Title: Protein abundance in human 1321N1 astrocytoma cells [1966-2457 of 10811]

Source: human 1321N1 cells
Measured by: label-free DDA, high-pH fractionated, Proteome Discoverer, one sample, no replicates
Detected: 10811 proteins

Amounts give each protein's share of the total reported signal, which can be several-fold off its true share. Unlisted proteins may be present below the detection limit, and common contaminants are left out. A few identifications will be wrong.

gene_name	protein	amount (ppm)
HEXB	Beta-hexosaminidase subunit beta	80
STK4	Serine/threonine-protein kinase 4	79
MRPL4	Large ribosomal subunit protein uL4m	79
NUP54	Nucleoporin p54	79
KIF2A	Kinesin-like protein KIF2A	79
NDUFS3	NADH dehydrogenase [ubiquinone] iron-sulfur protein 3, mitochondrial	79
LIG1	DNA ligase 1	79
XAB2	Pre-mRNA-splicing factor SYF1	79
UBLCP1	Ubiquitin-like domain-containing CTD phosphatase 1	79
CCDC86	Coiled-coil domain-containing protein 86	79
SYPL1	Synaptophysin-like protein 1	79
CMAS	N-acylneuraminate cytidylyltransferase	79
WNK1	Serine/threonine-protein kinase WNK1	79
BPTF	Nucleosome-remodeling factor subunit BPTF	79
COPS8	COP9 signalosome complex subunit 8	78
NMD3	60S ribosomal export protein NMD3	78
AP3B1	AP-3 complex subunit beta-1	78
PAF1	RNA polymerase II-associated factor 1 homolog	78
DNAJC3	DnaJ homolog subfamily C member 3	78
TRA2A	Transformer-2 protein homolog alpha	78
STAM	Signal transducing adapter molecule 1	78
MYCBP	c-Myc-binding protein	78
GTF2F1	General transcription factor IIF subunit 1	78
MED1	Mediator of RNA polymerase II transcription subunit 1	78
OXCT1	Succinyl-CoA:3-ketoacid coenzyme A transferase 1, mitochondrial	78
IDE	Insulin-degrading enzyme	78
MRE11	Double-strand break repair protein MRE11	78
FAM3C	Protein FAM3C	78
KDM3B	Lysine-specific demethylase 3B	78
VRK1	Serine/threonine-protein kinase VRK1	78
ASPSCR1	Tether containing UBX domain for GLUT4	78
NRBP1	Nuclear receptor-binding protein	78
TFIP11	Tuftelin-interacting protein 11	78
MTCL1	Microtubule cross-linking factor 1	78
ARFGAP2	ADP-ribosylation factor GTPase-activating protein 2	78
LBR	Delta(14)-sterol reductase LBR	77
PNPO	Pyridoxine-5'-phosphate oxidase	77
VAMP3	Vesicle-associated membrane protein 3	77
MRPL3	Large ribosomal subunit protein uL3m	77
RAB5C	Ras-related protein Rab-5C	77
SEC24A	Protein transport protein Sec24A	77
RRP15	RRP15-like protein	77
RBM8A	RNA-binding protein 8A	77
CASP8	Caspase-8	77
ZC3HC1	Zinc finger C3HC-type protein 1	77
CLTA	Clathrin light chain A	77
SF3B4	Splicing factor 3B subunit 4	77
PRIM2	DNA primase large subunit	77
DDAH1	N(G),N(G)-dimethylarginine dimethylaminohydrolase 1	77
RIPOR1	Rho family-interacting cell polarization regulator 1	77
NGDN	Neuroguidin	77
NBAS	NBAS subunit of NRZ tethering complex	77
FHOD1	FH1/FH2 domain-containing protein 1	77
YTHDF2	YTH domain-containing family protein 2	77
MRPL19	Large ribosomal subunit protein bL19m	77
PML	Protein PML	77
ADRM1	Proteasomal ubiquitin receptor ADRM1	77
EXOSC9	Exosome complex component RRP45	77
ACOX1	Peroxisomal acyl-coenzyme A oxidase 1	77
RBM3	RNA-binding protein 3	76
DDX50	ATP-dependent RNA helicase DDX50	76
ZZZ3	ZZ-type zinc finger-containing protein 3	76
RPS6KA4	Ribosomal protein S6 kinase alpha-4	76
GTF2B	Transcription initiation factor IIB	76
DDX41	Probable ATP-dependent RNA helicase DDX41	76
ATXN2	Ataxin-2	76
RNF13	E3 ubiquitin-protein ligase RNF13	76
YARS2	Tyrosine--tRNA ligase, mitochondrial	76
PIH1D1	PIH1 domain-containing protein 1	76
FAT1	Protocadherin Fat 1	76
HAUS3	HAUS augmin-like complex subunit 3	76
H1-10	Histone H1.10	75
CASK	Peripheral plasma membrane protein CASK	75
FAM114A2	Protein FAM114A2	75
TFB2M	Dimethyladenosine transferase 2, mitochondrial	75
SAMD9	Sterile alpha motif domain-containing protein 9	75
TMX3	Protein disulfide-isomerase TMX3	75
RPF2	Ribosome production factor 2 homolog	75
AARSD1	Alanyl-tRNA editing protein Aarsd1	75
PTPN14	Tyrosine-protein phosphatase non-receptor type 14	74
ERI1	3'-5' exoribonuclease 1	74
LARP4B	La-related protein 4B	74
NIF3L1	NIF3-like protein 1	74
MRPS34	Small ribosomal subunit protein mS34	74
KNL1	Outer kinetochore KNL1 complex subunit KNL1	74
SMTN	Smoothelin	74
PPP2R1B	Serine/threonine-protein phosphatase 2A 65 kDa regulatory subunit A beta isoform	74
PCK2	Phosphoenolpyruvate carboxykinase [GTP], mitochondrial	74
EIF2B5	Translation initiation factor eIF2B subunit epsilon	74
QDPR	Dihydropteridine reductase	74
AGK	Acylglycerol kinase, mitochondrial	74
RELA	Transcription factor p65	74
HMGA2	High mobility group protein HMGI-C	74
RBM34	RNA-binding protein 34	73
RDH11	Retinol dehydrogenase 11	73
DIAPH3	Protein diaphanous homolog 3	73
CDC16	Cell division cycle protein 16 homolog	73
GPN1	GPN-loop GTPase 1	73
OSBPL9	Oxysterol-binding protein-related protein 9	73
FTO	Alpha-ketoglutarate-dependent dioxygenase FTO	73
ATP6V1C1	V-type proton ATPase subunit C 1	73
PTPN12	Tyrosine-protein phosphatase non-receptor type 12	73
NELFA	Negative elongation factor A	73
ADISSP	Adipose-secreted signaling protein	73
CHMP5	Charged multivesicular body protein 5	73
PARD3	Partitioning defective 3 homolog	73
POLR3A	DNA-directed RNA polymerase III subunit RPC1	73
DHX29	ATP-dependent RNA helicase DHX29	73
POLR1G	DNA-directed RNA polymerase I subunit RPA34	73
QRICH1	Transcriptional regulator QRICH1	73
SIPA1L3	Signal-induced proliferation-associated 1-like protein 3	73
RPS21	Small ribosomal subunit protein eS21	73
CDC123	Translation initiation factor eIF2 assembly protein	73
COX5A	Cytochrome c oxidase subunit 5A, mitochondrial	73
CEP43	Centrosomal protein 43	72
RMDN1	Regulator of microtubule dynamics protein 1	72
NEDD4	E3 ubiquitin-protein ligase NEDD4	72
AFDN	Afadin	72
BRK1	Protein BRICK1	72
TSC2	Tuberin	72
ZC3H11A	Zinc finger CCCH domain-containing protein 11A	72
SEC24D	Protein transport protein Sec24D	72
BLMH	Bleomycin hydrolase	72
CCDC124	Coiled-coil domain-containing protein 124	72
IKBKG	NF-kappa-B essential modulator	72
CHAMP1	Chromosome alignment-maintaining phosphoprotein 1	72
PPIL1	Peptidyl-prolyl cis-trans isomerase-like 1	72
PPP1R18	Phostensin	72
NFXL1	NF-X1-type zinc finger protein NFXL1	72
PPP1R8	Nuclear inhibitor of protein phosphatase 1	72
EP400	E1A-binding protein p400	71
FAM111B	Serine protease FAM111B	71
REXO4	RNA exonuclease 4	71
PDCD5	Programmed cell death protein 5	71
ERLIN2	Erlin-2	71
AGL	Glycogen debranching enzyme	71
PPP3CA	Protein phosphatase 3 catalytic subunit alpha	71
SMARCB1	SWI/SNF-related matrix-associated actin-dependent regulator of chromatin subfamily B member 1	71
ERAL1	GTPase Era, mitochondrial	71
EPS8L2	Epidermal growth factor receptor kinase substrate 8-like protein 2	71
RNF220	E3 ubiquitin-protein ligase RNF220	71
URB2	Unhealthy ribosome biogenesis protein 2 homolog	71
CNOT3	CCR4-NOT transcription complex subunit 3	71
CD9	CD9 antigen	71
HSPA13	Heat shock 70 kDa protein 13	71
GPHN	Gephyrin	71
NOL7	U3 small nucleolar RNA-associated protein NOL7	71
PATL1	Protein PAT1 homolog 1	71
LARP4	La-related protein 4	71
LAMTOR1	Ragulator complex protein LAMTOR1	71
NDUFAF4	NADH dehydrogenase [ubiquinone] 1 alpha subcomplex assembly factor 4	71
FLOT2	Flotillin-2	71
RB1	Retinoblastoma-associated protein	71
PPP2R5E	Serine/threonine-protein phosphatase 2A 56 kDa regulatory subunit epsilon isoform	71
CD81	CD81 antigen	71
PPIG	Peptidyl-prolyl cis-trans isomerase G	71
UBL4A	Ubiquitin-like protein 4A	71
SCCPDH	Saccharopine dehydrogenase-like oxidoreductase	71
UBE2G2	Ubiquitin-conjugating enzyme E2 G2	71
KIAA1217	Sickle tail protein homolog	71
CD59	CD59 glycoprotein	71
OSBPL11	Oxysterol-binding protein-related protein 11	70
BAX	Apoptosis regulator BAX	70
APPL2	DCC-interacting protein 13-beta	70
RAB35	Ras-related protein Rab-35	70
MRPL15	Large ribosomal subunit protein uL15m	70
TOR1B	Torsin-1B	70
TRIM33	E3 ubiquitin-protein ligase TRIM33	70
CDCA8	Borealin	70
TASOR	Protein TASOR	70
PCID2	PCI domain-containing protein 2	70
BTAF1	TATA-binding protein-associated factor 172	70
CPD	Carboxypeptidase D	70
PAIP1	Polyadenylate-binding protein-interacting protein 1	70
SMG8	Nonsense-mediated mRNA decay factor SMG8	70
GCDH	Glutaryl-CoA dehydrogenase, mitochondrial	70
ANKLE2	Ankyrin repeat and LEM domain-containing protein 2	70
UTP15	U3 small nucleolar RNA-associated protein 15 homolog	70
CYC1	Cytochrome c1, heme protein, mitochondrial	70
CARMIL1	F-actin-uncapping protein LRRC16A	69
NDUFA10	NADH dehydrogenase [ubiquinone] 1 alpha subcomplex subunit 10, mitochondrial	69
LIG3	DNA ligase 3	69
STK10	Serine/threonine-protein kinase 10	69
SBF1	Myotubularin-related protein 5	69
ASXL1	Polycomb group protein ASXL1	69
HACD3	Very-long-chain (3R)-3-hydroxyacyl-CoA dehydratase 3	69
TBCA	Tubulin-specific chaperone A	69
UBR2	E3 ubiquitin-protein ligase UBR2	69
SNTB2	Beta-2-syntrophin	69
STX7	Syntaxin-7	69
NAV1	Neuron navigator 1	69
ACOT9	Acyl-coenzyme A thioesterase 9, mitochondrial	69
DHX8	ATP-dependent RNA helicase DHX8	69
TRIP10	Cdc42-interacting protein 4	69
ABHD10	Palmitoyl-protein thioesterase ABHD10, mitochondrial	69
PIK3C2A	Phosphatidylinositol 4-phosphate 3-kinase C2 domain-containing subunit alpha	69
HMMR	Hyaluronan mediated motility receptor	69
EIF2AK4	eIF-2-alpha kinase GCN2	69
GTF3C2	General transcription factor 3C polypeptide 2	69
HSPA14	Heat shock 70 kDa protein 14	69
APP	Amyloid-beta precursor protein	69
SETX	Probable helicase senataxin	69
UQCRB	Cytochrome b-c1 complex subunit 7	68
RETSAT	All-trans-retinol 13,14-reductase	68
CENPB	Major centromere autoantigen B	68
CRNKL1	Crooked neck-like protein 1	68
CYRIB	CYFIP-related Rac1 interactor B	68
FSTL1	Follistatin-related protein 1	68
DCAF7	DDB1- and CUL4-associated factor 7	68
PGM3	Phosphoacetylglucosamine mutase	68
CUL4B	Cullin-4B	68
CCDC93	Coiled-coil domain-containing protein 93	68
STAMBP	STAM-binding protein	68
ATP6V1B2	V-type proton ATPase subunit B, brain isoform	68
ZC3H4	Zinc finger CCCH domain-containing protein 4	68
DIP2B	Disco-interacting protein 2 homolog B	68
COPS7A	COP9 signalosome complex subunit 7a	68
TIMM13	Mitochondrial import inner membrane translocase subunit Tim13	68
IDH3G	Isocitrate dehydrogenase [NAD] subunit gamma, mitochondrial	68
LAS1L	Ribosomal biogenesis protein LAS1L	68
MAVS	Mitochondrial antiviral-signaling protein	68
ATP2B1	Plasma membrane calcium-transporting ATPase 1	68
RTCA	RNA 3'-terminal phosphate cyclase	68
AURKB	Aurora kinase B	68
KPNA3	Importin subunit alpha-4	68
TST	Thiosulfate sulfurtransferase	68
INCENP	Inner centromere protein	68
EXOSC6	Exosome complex component MTR3	68
VPS33B	Vacuolar protein sorting-associated protein 33B	68
RAB2A	Ras-related protein Rab-2A	68
SLC16A3	Monocarboxylate transporter 4	68
NSA2	Ribosome biogenesis protein NSA2 homolog	67
UCHL3	Ubiquitin carboxyl-terminal hydrolase isozyme L3	67
ELAC2	Zinc phosphodiesterase ELAC protein 2	67
GINS4	DNA replication complex GINS protein SLD5	67
EDC3	Enhancer of mRNA-decapping protein 3	67
CTSA	Lysosomal protective protein	67
SNRPE	Small nuclear ribonucleoprotein E	67
REPS1	RalBP1-associated Eps domain-containing protein 1	67
MOB1B	MOB kinase activator 1B	67
RRAS2	Ras-related protein R-Ras2	67
MAP4K4	Mitogen-activated protein kinase kinase kinase kinase 4	67
NIPSNAP1	Protein NipSnap homolog 1	67
MT-ATP8	ATP synthase F(0) complex subunit 8	67
BABAM1	BRISC and BRCA1-A complex member 1	67
KIF20B	Kinesin-like protein KIF20B	67
EXOSC3	Exosome complex component RRP40	67
THOC3	THO complex subunit 3	67
RPS29	Small ribosomal subunit protein uS14	67
TRIM3	Tripartite motif-containing protein 3	67
ABHD14B	Putative protein-lysine deacylase ABHD14B	67
EMC8	ER membrane protein complex subunit 8	67
MRPL48	Large ribosomal subunit protein mL48	67
CAMSAP2	Calmodulin-regulated spectrin-associated protein 2	67
ATP6V1E1	V-type proton ATPase subunit E 1	67
NUDT1	Oxidized purine nucleoside triphosphate hydrolase	67
STAG1	Cohesin subunit SA-1	67
WDR6	tRNA (34-2'-O)-methyltransferase regulator WDR6	67
WASF2	Actin-binding protein WASF2	67
CCZ1B	Vacuolar fusion protein CCZ1 homolog B	67
TMF1	TATA element modulatory factor	67
CEP41	Centrosomal protein of 41 kDa	67
PMM2	Phosphomannomutase 2	67
LEMD3	Inner nuclear membrane protein Man1	67
SHC1	SHC-transforming protein 1	66
KPNA1	Importin subunit alpha-5	66
CPS1	Carbamoyl-phosphate synthase [ammonia], mitochondrial	66
PLXNA1	Plexin-A1	66
EPS15	Epidermal growth factor receptor substrate 15	66
DOCK10	Dedicator of cytokinesis protein 10	66
WAPL	Wings apart-like protein homolog	66
DYNLRB1	Dynein light chain roadblock-type 1	66
MMUT	Methylmalonyl-CoA mutase, mitochondrial	66
DPP9	Dipeptidyl peptidase 9	66
SCYL1	N-terminal kinase-like protein	66
MRPS17	Small ribosomal subunit protein uS17m	66
WDR62	WD repeat-containing protein 62	66
PSMD9	26S proteasome non-ATPase regulatory subunit 9	66
HM13	Signal peptide peptidase	66
NVL	Nuclear valosin-containing protein-like	66
TM9SF3	Transmembrane 9 superfamily member 3	66
SRP19	Signal recognition particle 19 kDa protein	66
MAP2K1	Dual specificity mitogen-activated protein kinase kinase 1	66
LSM14B	Protein LSM14 homolog B	66
EIF4A2	Eukaryotic initiation factor 4A-II	66
POLR1E	DNA-directed RNA polymerase I subunit RPA49	66
SUCLG1	Succinate--CoA ligase [ADP/GDP-forming] subunit alpha, mitochondrial	66
COG5	Conserved oligomeric Golgi complex subunit 5	66
NDUFA9	NADH dehydrogenase [ubiquinone] 1 alpha subcomplex subunit 9, mitochondrial	66
LRCH3	DISP complex protein LRCH3	66
COX6C	Cytochrome c oxidase subunit 6C	65
SLC20A1	Sodium-dependent phosphate transporter 1	65
PNO1	RNA-binding protein PNO1	65
ADAM10	Disintegrin and metalloproteinase domain-containing protein 10	65
M6PR	Cation-dependent mannose-6-phosphate receptor	65
NSD2	Histone-lysine N-methyltransferase NSD2	65
DHODH	Dihydroorotate dehydrogenase (quinone), mitochondrial	65
NFATC2IP	NFATC2-interacting protein	65
CIRBP	Cold-inducible RNA-binding protein	65
SPATS2	Spermatogenesis-associated serine-rich protein 2	65
KDM2A	Lysine-specific demethylase 2A	65
POLR2L	DNA-directed RNA polymerases I, II, and III subunit RPABC5	65
EFL1	Elongation factor-like GTPase 1	65
RABGEF1	Rab5 GDP/GTP exchange factor	65
ANKFY1	Rabankyrin-5	65
MYO1E	Unconventional myosin-Ie	65
WTAP	Pre-mRNA-splicing regulator WTAP	65
NOL11	Nucleolar protein 11	65
NELFCD	Negative elongation factor C/D	65
CLIP2	CAP-Gly domain-containing linker protein 2	65
NECAP2	Adaptin ear-binding coat-associated protein 2	65
TRIM32	E3 ubiquitin-protein ligase TRIM32	65
EXOSC4	Exosome complex component RRP41	65
EXOC5	Exocyst complex component 5	65
AK3	GTP:AMP phosphotransferase AK3, mitochondrial	64
ACTR8	Actin-related protein 8	64
DHX16	Pre-mRNA-splicing factor ATP-dependent RNA helicase DHX16	64
TDRD3	Tudor domain-containing protein 3	64
CUL4A	Cullin-4A	64
COL5A2	Collagen alpha-2(V) chain	64
NMT1	Glycylpeptide N-tetradecanoyltransferase 1	64
ATP1B3	Sodium/potassium-transporting ATPase subunit beta-3	64
GOLGA1	Golgin subfamily A member 1	64
PUM2	Pumilio homolog 2	64
FDFT1	Squalene synthase	64
TBK1	Serine/threonine-protein kinase TBK1	64
AGO2	Protein argonaute-2	64
POLR2G	DNA-directed RNA polymerase II subunit RPB7	64
PPP1R10	Serine/threonine-protein phosphatase 1 regulatory subunit 10	64
C21orf33	Glutamine amidotransferase-like class 1 domain-containing protein 3B, mitochondrial	64
UBAP2	Ubiquitin-associated protein 2	64
TOPBP1	DNA topoisomerase 2-binding protein 1	64
SNRPG	Small nuclear ribonucleoprotein G	64
SURF2	Surfeit locus protein 2	64
PAGE1	P antigen family member 1	64
METTL13	eEF1A lysine and N-terminal methyltransferase	64
PIGT	GPI-anchor transamidase component PIGT	64
CDK5RAP2	CDK5 regulatory subunit-associated protein 2	64
DLG1	Disks large homolog 1	63
NCAPG2	Condensin-2 complex subunit G2	63
ARL1	ADP-ribosylation factor-like protein 1	63
YTHDC2	3'-5' RNA helicase YTHDC2	63
ARHGAP5	Rho GTPase-activating protein 5	63
CRIP2	Cysteine-rich protein 2	63
IWS1	Protein IWS1 homolog	63
POGZ	Pogo transposable element with ZNF domain	63
WDR74	WD repeat-containing protein 74	63
LAMP2	Lysosome-associated membrane glycoprotein 2	63
MKLN1	Muskelin	63
CDK5RAP3	CDK5 regulatory subunit-associated protein 3	63
NR3C1	Glucocorticoid receptor	63
SRFBP1	Serum response factor-binding protein 1	63
SMPD4	Sphingomyelin phosphodiesterase 4	63
WDR82	WD repeat-containing protein 82	63
YBX3	Y-box-binding protein 3	63
TTF2	Transcription termination factor 2	63
OBSL1	Obscurin-like protein 1	63
PRC1	Protein regulator of cytokinesis 1	63
ALMS1	Centrosome-associated protein ALMS1	63
TRAPPC8	Trafficking protein particle complex subunit 8	63
SF3B6	Splicing factor 3B subunit 6	63
HIBADH	3-hydroxyisobutyrate dehydrogenase, mitochondrial	63
UBFD1	Ubiquitin domain-containing protein UBFD1	63
BOD1L1	Biorientation of chromosomes in cell division protein 1-like 1	63
PDCD4	Programmed cell death protein 4	63
B3GAT3	Galactosylgalactosylxylosylprotein 3-beta-glucuronosyltransferase 3	63
SLC1A5	Neutral amino acid transporter B(0)	63
CEP55	Centrosomal protein of 55 kDa	63
NDUFB10	NADH dehydrogenase [ubiquinone] 1 beta subcomplex subunit 10	63
CFL2	Cofilin-2	62
DPY30	Protein dpy-30 homolog	62
COX20	Cytochrome c oxidase assembly protein COX20, mitochondrial	62
MYO5A	Unconventional myosin-Va	62
PSME3IP1	PSME3-interacting protein	62
CNOT9	CCR4-NOT transcription complex subunit 9	62
ERAP1	Endoplasmic reticulum aminopeptidase 1	62
FNDC3A	Fibronectin type-III domain-containing protein 3A	62
MRPS25	Small ribosomal subunit protein mS25	62
HGH1	Protein HGH1 homolog	62
CRYZ	Quinone oxidoreductase	62
AKAP1	A-kinase anchor protein 1, mitochondrial	62
MRPL11	Large ribosomal subunit protein uL11m	62
HIKESHI	Protein Hikeshi	62
VIRMA	Protein virilizer homolog	62
PARN	Poly(A)-specific ribonuclease PARN	62
JAK1	Tyrosine-protein kinase JAK1	62
EZH2	Histone-lysine N-methyltransferase EZH2	62
UBE2L3	Ubiquitin-conjugating enzyme E2 L3	62
MRPL38	Large ribosomal subunit protein mL38	62
LCLAT1	Lysocardiolipin acyltransferase 1	62
APOL2	Apolipoprotein L2	62
RCN3	Reticulocalbin-3	62
MZT2B	Mitotic-spindle organizing protein 2B	62
INPPL1	Phosphatidylinositol 3,4,5-trisphosphate 5-phosphatase 2	61
INTS3	Integrator complex subunit 3	61
TAOK2	Serine/threonine-protein kinase TAO2	61
CPT2	Carnitine O-palmitoyltransferase 2, mitochondrial	61
CARM1	Histone-arginine methyltransferase CARM1	61
CRKL	Crk-like protein	61
JPT1	Jupiter microtubule associated homolog 1	61
HEATR5B	HEAT repeat-containing protein 5B	61
ATRIP	ATR-interacting protein	61
SUCLA2	Succinate--CoA ligase [ADP-forming] subunit beta, mitochondrial	61
RBM19	Probable RNA-binding protein 19	61
FBN1	Fibrillin-1	61
QTRT2	Queuine tRNA-ribosyltransferase accessory subunit 2	61
SBNO1	Protein strawberry notch homolog 1	61
NUBP1	Cytosolic Fe-S cluster assembly factor NUBP1	61
HERC1	Probable E3 ubiquitin-protein ligase HERC1	61
RNF25	E3 ubiquitin-protein ligase RNF25	61
STEAP3	Metalloreductase STEAP3	61
THADA	tRNA (32-2'-O)-methyltransferase regulator THADA	61
AUP1	Lipid droplet-regulating VLDL assembly factor AUP1	61
COG1	Conserved oligomeric Golgi complex subunit 1	61
DPF2	Zinc finger protein ubi-d4	61
DRAP1	Dr1-associated corepressor	61
HELZ2	3'-5' exoribonuclease HELZ2	61
SH3BP4	SH3 domain-binding protein 4	61
TRIM27	Zinc finger protein RFP	61
CNPY2	Protein canopy homolog 2	61
EPB41	Protein 4.1	61
PRPSAP1	Phosphoribosyl pyrophosphate synthase-associated protein 1	61
NOC4L	Nucleolar complex protein 4 homolog	61
EXOSC8	Exosome complex component RRP43	61
NHLRC2	NHL repeat-containing protein 2	61
DRG2	Developmentally-regulated GTP-binding protein 2	61
HYPK	Huntingtin-interacting protein K	60
RPL37	Large ribosomal subunit protein eL37	60
KIF14	Kinesin-like protein KIF14	60
KRR1	KRR1 small subunit processome component homolog	60
AP3M1	AP-3 complex subunit mu-1	60
NAA25	N-alpha-acetyltransferase 25, NatB auxiliary subunit	60
ZMYND8	MYND-type zinc finger-containing chromatin reader ZMYND8	60
TATDN1	Deoxyribonuclease TATDN1	60
PSMF1	Proteasome inhibitor PI31 subunit	60
DCPS	m7GpppX diphosphatase	60
CCDC137	Coiled-coil domain-containing protein 137	60
DUSP3	Dual specificity protein phosphatase 3	60
TMEM209	Transmembrane protein 209	60
UBE2H	Ubiquitin-conjugating enzyme E2 H	60
WASHC5	WASH complex subunit 5	60
TRIOBP	TRIO and F-actin-binding protein	60
PREB	Guanine nucleotide-exchange factor SEC12	60
STOM	Stomatin	60
MEAK7	MTOR-associated protein MEAK7	60
LLPH	Protein LLP homolog	60
ACTBL2	Beta-actin-like protein 2	60
FAM91A1	Protein FAM91A1	60
SACM1L	Phosphatidylinositol-3-phosphatase SAC1	60
NT5DC1	5'-nucleotidase domain-containing protein 1	60
OFD1	Centriole and centriolar satellite protein OFD1	60
DAB2	Disabled homolog 2	60
ADD3	Gamma-adducin	60
KATNB1	Katanin p80 WD40 repeat-containing subunit B1	60
PPA2	Inorganic pyrophosphatase 2, mitochondrial	60
NDC1	Nucleoporin NDC1	60
ARFGAP1	ADP-ribosylation factor GTPase-activating protein 1	60
STXBP1	Syntaxin-binding protein 1	59
GBA1	Lysosomal acid glucosylceramidase	59
UTP25	U3 small nucleolar RNA-associated protein 25 homolog	59
GMPR2	GMP reductase 2	59
STRN3	Striatin-3	59
DOHH	Deoxyhypusine hydroxylase	59
TRNT1	CCA tRNA nucleotidyltransferase 1, mitochondrial	59
NIPBL	Nipped-B-like protein	59
LZIC	Protein LZIC	59
NHP2	H/ACA ribonucleoprotein complex subunit 2	59
PSMD10	26S proteasome non-ATPase regulatory subunit 10	59
CYB5B	Cytochrome b5 type B	59
FRYL	Protein furry homolog-like	59
PPP3R1	Calcineurin subunit B type 1	59
FKBP1A	Peptidyl-prolyl cis-trans isomerase FKBP1A	59
PI4K2A	Phosphatidylinositol 4-kinase type 2-alpha	59
RPA3	Replication protein A 14 kDa subunit	59
NEXN	Nexilin	59
CDK5RAP1	Mitochondrial tRNA methylthiotransferase CDK5RAP1	59
USP48	Ubiquitin carboxyl-terminal hydrolase 48	59
ARHGEF40	Rho guanine nucleotide exchange factor 40	59
RELCH	RAB11-binding protein RELCH	59
TRIP4	Activating signal cointegrator 1	59
TBC1D13	TBC1 domain family member 13	59
DNAJB6	DnaJ homolog subfamily B member 6	59
GYS1	Glycogen [starch] synthase, muscle	59
GNAI3	Guanine nucleotide-binding protein G(i) subunit alpha-3	59
WDR26	WD repeat-containing protein 26	59
SEC61B	Protein transport protein Sec61 subunit beta	58
PBXIP1	Pre-B-cell leukemia transcription factor-interacting protein 1	58
ITGB5	Integrin beta-5	58
NFKB1	Nuclear factor NF-kappa-B p105 subunit	58
CEP250	Centrosome-associated protein CEP250	58
SYDE1	Rho GTPase-activating protein SYDE1	58
TXNDC12	Thioredoxin domain-containing protein 12	58